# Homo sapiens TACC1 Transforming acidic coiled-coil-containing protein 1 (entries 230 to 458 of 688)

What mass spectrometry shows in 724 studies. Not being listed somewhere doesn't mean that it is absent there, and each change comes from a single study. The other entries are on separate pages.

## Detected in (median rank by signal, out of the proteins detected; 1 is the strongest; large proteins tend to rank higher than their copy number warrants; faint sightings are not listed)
  SIG-M5 cells: #2500 of 5800 (1 study)
  DU145 cells: #2600 of 6200 (2 studies, 1600 to 3600)
  SK-MEL-239 cells: #2300 of 4700 (1 study)
  bronchial epithelial cells (Homo sapiens with Severe acute respiratory syndrome coronavirus 2): #2400 of 5400 (1 study)
  LN-18 cells: #1600 of 2300 (1 study)
  Huh-7 Lunet cells: #1700 of 2700 (1 study)
  glioblastoma cells: #2700 of 6800 (4 studies, 2100 to 4400)
  mature monocyte-derived dendritic cells: #2100 of 3800 (1 study)
  temporal cortex: #2300 of 4800 (2 studies, 1900 to 2700)
  colon mucosa: #2300 of 4600 (2 studies, 1800 to 2700)
  low-grade serous ovarian carcinoma cell lines: #2500 of 5500 (1 study)
  HPAC cells: #2600 of 6100 (1 study)
  RKO cells: #2700 of 6500 (6 studies, 1400 to 4100)
  KG-1 cells: #2600 of 6000 (1 study)
  MIA PaCa-2 cells: #2700 of 6500 (6 studies, 1800 to 3800)
  Flp-In 293 cells: #2900 of 7700 (1 study)
  iPSC-derived endothelial cells: #2800 of 6700 (1 study)
  white matter: #2400 of 5200 (2 studies, 2400 to 2500)
  T cells: #2200 of 4100 (4 studies, 1800 to 2600)
  mature monocyte-derived dendritic cells (Homo sapiens with human herpesvirus 2): #2100 of 3800 (1 study)
  HGEK-16 gingival keratinocytes (Homo sapiens with Aggregatibacter actinomycetemcomitans): #2000 of 3300 (1 study)
  iPSC-derived macrophages: #2500 of 5300 (3 studies, 2400 to 2700)
  SNU-387 cells: #2700 of 6300 (2 studies, 2200 to 3200)
  HFF-1 cells: #2900 of 7200 (2 studies, 2700 to 3100)
  breast: #2800 of 6600 (2 studies, 2700 to 2800)
  MOLM-13 cells: #2600 of 5800 (3 studies, 1600 to 2600)
  testis: #2600 of 5700 (1 study)
  RD cells: #3000 of 7700 (2 studies, 2700 to 3300)
  skin mast cells: #1800 of 2900 (1 study)
  RMG-1 cells: #1700 of 2500 (1 study)
  pheochromocytoma cells: #2100 of 3600 (1 study)
  adipose tissue mast cells: #1900 of 3000 (1 study)
  pancreatic cancer cell lines: #2000 of 3500 (1 study)
  SW620 cells: #2800 of 6800 (3 studies, 2100 to 3000)
  sensorimotor cortex: #2000 of 3200 (1 study)
  occipital artery: #2200 of 4200 (1 study)
  CHME3 cells: #2100 of 3800 (1 study)
  GP2d cells: #2700 of 6200 (1 study)
  lung: #2700 of 5800 (5 studies, 670 to 3800)
  EBC-1 cells: #2500 of 5000 (2 studies, 1500 to 3500)
  cultured cancer cells: #3200 of 8300 (1 study)
  THP-1 cells: #2700 of 5900 (13 studies, middle half 1700 to 2800)
  mature monocyte-derived dendritic cells (Homo sapiens with human herpesvirus 1): #2100 of 3800 (1 study)
  JHOC-5 cells: #2900 of 6900 (2 studies, 2300 to 3500)
  microglia: #3000 of 7200 (1 study)
  mesangial cells: #2900 of 6800 (1 study)
  glioma stem cells: #3000 of 7000 (3 studies, 2300 to 4700)
  liver sinusoidal endothelial cells: #2900 of 6800 (1 study)
  MEG-01 cells: #3000 of 7300 (2 studies, 2600 to 3500)
  ML-2 cells: #2700 of 5800 (1 study)
  293T cells: #3100 of 7600 (1 study)
  Purkinje cells: #2100 of 3400 (1 study)
  AMO-1 cells: #1800 of 2600 (1 study)
  MV4-11 cells: #2900 of 6700 (5 studies, 2400 to 4800)
  umbilical vein endothelial cells: #2700 of 5900 (3 studies, 1900 to 3700)
  DLD-1 cells: #2700 of 5600 (6 studies, 2000 to 3700)
  UM-UC-3 cells: #2600 of 5200 (1 study)
  cartilage chondrocytes: #2000 of 3100 (1 study)
  OMM2.5 cells: #2100 of 3400 (1 study)
  bronchial epithelial cells (Homo sapiens with Severe acute respiratory syndrome-related coronavirus): #2600 of 5400 (1 study)
  PNT1A cells: #2600 of 5300 (1 study)
  293T cells (Homo sapiens with Severe acute respiratory syndrome coronavirus 2): #3100 of 7600 (1 study)
  macrophages: #2200 of 3900 (1 study)
  prostate tumor orthograft (Homo sapiens with Mus musculus): #2000 of 3100 (1 study)
  Ewing sarcoma cells: #3100 of 7300 (1 study)
  hippocampus: #2300 of 4200 (3 studies, 1800 to 3000)
  HCT116 cells: #2800 of 6000 (21 studies, middle half 2500 to 3300)
  Ramos cells: #2700 of 5500 (4 studies, 1400 to 3000)
  entorhinal cortex: #2500 of 4800 (1 study)
  dermal fibroblasts: #2800 of 5800 (5 studies, 1100 to 3200)
  bone marrow mesenchymal stromal cells: #2800 of 5800 (1 study)
  skin: #2600 of 5000 (4 studies, 1400 to 3300)
  HK-2 cells: #2500 of 4600 (2 studies, 2200 to 2700)
  iPSC-derived astrocytes: #3000 of 6800 (4 studies, 1800 to 3800)
  H4 cells: #2600 of 5100 (1 study)
  OCI cells: #2000 of 2900 (1 study)
  U2OS cells: #3000 of 6700 (11 studies, middle half 2700 to 4000)
  Caco-2 cells: #3000 of 6800 (3 studies, 2500 to 3400)
  GAMG cells: #3100 of 7000 (2 studies, 2400 to 3700)
  HAP1 cells: #3100 of 7100 (7 studies, 2500 to 3600)
  HGEK-16 gingival keratinocytes (Homo sapiens with Aggregatibacter aphrophilus): #2100 of 3300 (1 study)
  bronchial epithelial cells: #2700 of 5500 (1 study)
  pancreas: #2900 of 6200 (3 studies, 2200 to 4000)
  kidney tubulointerstitium: #3100 of 6800 (1 study)
  colon organoids: #3200 of 7500 (1 study)
  HT-29 cells: #3400 of 8300 (4 studies, 2100 to 3800)
  A375 cells: #3100 of 6800 (7 studies, 2200 to 3400)
  temporal artery: #2400 of 4200 (1 study)
  DKFZ-BT66 cells: #2800 of 5700 (1 study)
  ovarian tumor: #3200 of 7300 (3 studies, 2600 to 6100)
  kidney: #3000 of 6400 (1 study)
  PLB-985 cells: #2900 of 5900 (1 study)
  gastric cancer cell lines: #3300 of 7500 (1 study)
  differentiated neural progenitor cells: #2900 of 5900 (1 study)
  hematopoietic stem cells: #2200 of 3500 (1 study)
  TT cells: #3400 of 8100 (1 study)
  colorectal tumor: #3800 of 10000 (1 study)
  HepG2 cells: #3200 of 7000 (16 studies, middle half 2800 to 3800)
  SiHa cells (Homo sapiens with Human papillomavirus type 16): #2400 of 3900 (1 study)
  LM3 cells: #2800 of 5300 (1 study)
  femoral artery: #2300 of 3600 (1 study)
  endothelial cells: #2500 of 4300 (1 study)
  MDA-MB-468 cells: #3200 of 6700 (3 studies, 1800 to 3500)
  MCF-7 cells: #3200 of 7000 (14 studies, middle half 2700 to 4400)
  DKFZ-BT40 cells: #2900 of 5600 (1 study)
  dental pulp stem cells: #2600 of 4400 (1 study)
  monocyte-derived mature dendritic cells: #2400 of 3900 (1 study)
  monocyte-derived mature dendritic cells (Homo sapiens with Human alphaherpesvirus 2): #2400 of 3900 (1 study)
  A375R cells: #2900 of 5600 (1 study)
  22Rv1 cells: #2900 of 5500 (4 studies, 2600 to 3900)
  A549-ACE2 cells (Homo sapiens with Severe acute respiratory syndrome-related coronavirus): #3000 of 5700 (1 study)
  RPTEC/TERT1 cells: #2300 of 3300 (2 studies, 1800 to 2700)
  HEK293T cells: #3300 of 7200 (15 studies, middle half 2700 to 4000)
  embryoid bodies: #3400 of 7200 (1 study)
  hepatic stellate cells: #3200 of 6400 (1 study)
  differentiated neurons: #2200 of 3200 (1 study)
  DAOY cells: #3100 of 5900 (2 studies, 3000 to 3100)
  colorectal adenoma: #2900 of 5200 (2 studies, 2300 to 3400)
  143B cells: #2700 of 4500 (1 study)
  leukemic stem/progenitor cells: #3500 of 7800 (1 study)
  A549 cells (Homo sapiens with Influenza B virus): #2900 of 5300 (1 study)
  skin fibroblasts: #2500 of 4100 (3 studies, 1900 to 3700)
  monocyte-derived mature dendritic cells (Homo sapiens with Human alphaherpesvirus 1): #2500 of 3900 (1 study)
  cerebral organoids: #3100 of 6100 (1 study)
  PANC-1 cells: #3400 of 7200 (4 studies, 1600 to 4500)
  mobilized peripheral blood CD34+ cells: #3700 of 8300 (1 study)
  SW480 cells: #3400 of 6900 (7 studies, 2000 to 3800)
  HEK293 Flp-In cells: #3700 of 8400 (1 study)
  HK-2 cells (Homo sapiens with Severe acute respiratory syndrome coronavirus 2): #2700 of 4300 (1 study)
  HEK293 cells: #3400 of 7100 (22 studies, middle half 2600 to 4100)
  EGI-1 cells: #3100 of 5800 (1 study)
  SW480 and SW620 cells: #2500 of 3700 (1 study)
  AGS cells: #2900 of 5300 (3 studies, 2800 to 3200)
  OVCAR-3 cells: #3800 of 8700 (2 studies, 2900 to 4700)
  iPSC-derived cortical neurons: #2800 of 4600 (1 study)
  naive T cells: #3000 of 5400 (1 study)
  cancer-associated fibroblasts: #3400 of 6700 (2 studies, 3100 to 3600)
  iPSC-derived myoblasts: #3100 of 5700 (1 study)
  THP-1 cells (Homo sapiens with Semliki Forest virus): #2900 of 4900 (1 study)
  K562 cells: #3400 of 6900 (17 studies, middle half 2700 to 4100)
  metastatic pancreatic ductal adenocarcinoma tumor: #3500 of 7000 (1 study)
  transplanted colon organoids: #2800 of 4700 (1 study)
  frontal cortex: #3100 of 5500 (2 studies, 2100 to 4100)
  right atrium: #3000 of 5200 (2 studies, 2700 to 3300)
  KYSE-270 cells: #3800 of 8300 (1 study)
  KMS-34 cells: #2900 of 4700 (1 study)
  LS180 cells: #4400 of 11000 (1 study)
  induced pluripotent stem cells: #3600 of 7200 (3 studies, 1600 to 3700)
  substantia nigra: #3000 of 5000 (2 studies, 2800 to 3200)
  osteoblasts: #3600 of 7100 (1 study)
  stem cell-derived islets: #2900 of 4700 (1 study)
  PSN1 cells: #4000 of 8900 (1 study)
  aortic valve: #2700 of 3800 (1 study)
  Burkitt lymphoma tumor: #3000 of 4900 (1 study)
  limbal epithelial stem cells: #2800 of 4100 (1 study)
  T-REx-293 cells: #3600 of 7100 (2 studies, 3100 to 4100)
  anterior lens capsule: #3200 of 5500 (1 study)
  blood neutrophils: #2700 of 4000 (1 study)
  mammary xenograft tumor (Homo sapiens with Mus musculus): #3900 of 8100 (1 study)
  CA1 region of hippocampus: #3200 of 5300 (1 study)
  breast tumor: #3000 of 4900 (1 study)
  HBEC3-KT cells: #3000 of 4600 (1 study)
  aortic smooth muscle cells: #3200 of 5300 (1 study)
  germinal vesicle oocytes: #3400 of 6000 (1 study)
  RS4;11 cells: #3400 of 5800 (1 study)
  hippocampal graft (Homo sapiens with Mus musculus): #3900 of 7600 (1 study)
  SaOS-2 cells: #3700 of 7000 (1 study)
  COR-L24 cells: #4100 of 8500 (1 study)
  HUVEC-CS cells: #3500 of 5900 (1 study)
  left ventricle: #3400 of 5600 (2 studies, 3200 to 3600)
  cancer cell lines: #3800 of 6900 (2 studies, 3400 to 4200)
  astrocytes (Homo sapiens with Human immunodeficiency virus 1 with Severe acute respiratory syndrome coronavirus 2): #3400 of 5600 (1 study)
  bladder cancer cell lines: #3200 of 4900 (1 study)
  BT-474 cells: #3500 of 5800 (4 studies, 3000 to 4100)
  carotid atherosclerotic plaque: #3000 of 4400 (1 study)
  adrenal gland: #3800 of 6900 (2 studies, 3700 to 3900)
  colorectal cancer organoids: #3600 of 6200 (1 study)
  astrocytes: #3400 of 5600 (1 study)
  liver spheroids: #3600 of 5900 (1 study)
  exocrine pancreas parenchyma: #3600 of 5900 (1 study)
  pancreatic stroma: #3400 of 5300 (1 study)
  thoracic aorta: #3800 of 6800 (1 study)
  astrocytes (Homo sapiens with Severe acute respiratory syndrome coronavirus 2): #3500 of 5600 (1 study)
  left atrium: #3400 of 5300 (1 study)
  oral squamous cell carcinoma: #3200 of 4600 (1 study)
  kidney tubules: #3300 of 5000 (1 study)
  SK-MEL-2 cells: #3800 of 6600 (1 study)
  H1299 cells: #4000 of 7300 (3 studies, 2600 to 4200)
  kidney cortex: #3700 of 6200 (1 study)
  bone marrow mesenchymal stem cells: #4000 of 7100 (1 study)
  peripheral blood leukemia cells: #3600 of 5600 (3 studies, 3500 to 3600)
  HCCLM3 cells: #3600 of 5800 (1 study)
  placenta barrier model: #4000 of 7000 (1 study)
  NCI-H2030 cells: #3800 of 6200 (1 study)
  prostate cancer organoids: #4000 of 7100 (1 study)
  SH-SY5Y cells: #4700 of 9400 (5 studies, 3900 to 5900)
  SK-MEL-147 cells: #4300 of 8000 (1 study)
  BLM cells: #4300 of 7700 (1 study)
  NB1 cells: #4400 of 8300 (2 studies, 3400 to 5500)
  enteroids: #3900 of 6300 (1 study)
  H460 cells: #4000 of 6500 (1 study)
  choroid plexus organoids: #4000 of 6300 (1 study)
  iPSC-derived cardiomyocytes: #4100 of 6500 (3 studies, 4100 to 6400)
  lentoid bodies: #4700 of 8700 (1 study)
  liver: #4400 of 7500 (2 studies, 4000 to 4800)
  KM12SM cells: #4200 of 6700 (1 study)
  induced neurons: #4800 of 8700 (2 studies, 3000 to 6700)
  giant cell tumor of bone cells: #4400 of 7000 (1 study)
  OV231 cells: #4500 of 7200 (1 study)
  OECM-1 cells: #4300 of 6700 (1 study)
  myocardium: #4100 of 6000 (1 study)
  embryonic stem cells: #5100 of 9300 (2 studies, 4700 to 5600)
  proximal tubular epithelial cells: #4300 of 6400 (1 study)
  skin tumor: #4300 of 6500 (1 study)
  SEM cells: #4800 of 8100 (1 study)
  NCI-H1975 cells: #4800 of 7900 (1 study)
  MelJuSo cells: #4500 of 6700 (1 study)
  LNCaP cells: #4500 of 6600 (3 studies, 3700 to 5500)
  osteosarcoma cells: #4600 of 7100 (1 study)
  A2780 cells: #4800 of 7600 (2 studies, 4800 to 4900)
  HMy2.C1R cells: #4900 of 7700 (1 study)
  LPS141 cells: #4500 of 6600 (1 study)
  iPSC-derived neural cells: #5200 of 8300 (1 study)
  QBI-293 cells: #4800 of 7000 (1 study)
  OV81.2 cells: #4900 of 7200 (1 study)
  IMR-90 cells: #5000 of 7500 (1 study)
  SW1463 cells: #5400 of 8600 (1 study)

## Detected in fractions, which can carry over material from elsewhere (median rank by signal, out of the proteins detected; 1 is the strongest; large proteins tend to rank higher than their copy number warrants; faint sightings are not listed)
  PC-3 cells, membranes: #300 of 4600 (1 study)
  retinal pigment epithelium, mitochondria-enriched fraction: #530 of 4100 (1 study)